== Pseudomonas aeruginosa PA0046 – DUF4810 domain-containing protein [Q9I786] ==

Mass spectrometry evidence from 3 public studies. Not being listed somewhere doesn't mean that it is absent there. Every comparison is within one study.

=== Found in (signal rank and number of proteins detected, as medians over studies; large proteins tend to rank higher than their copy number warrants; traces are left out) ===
  cultured cells [rank 1400 of 2600 (3 studies, 1400 to 1700)]
  cultured cells (Pseudomonas aeruginosa with Pseudomonas phage phiKZ) [rank 1800 of 3300 (1 study)]

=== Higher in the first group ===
  Pseudomonas aeruginosa clinical isolate LESB58 grown in cation-adjusted Mueller-Hinton broth; carbenicillin (4 h) vs untreated 4 h control: 7.9-fold (n=4)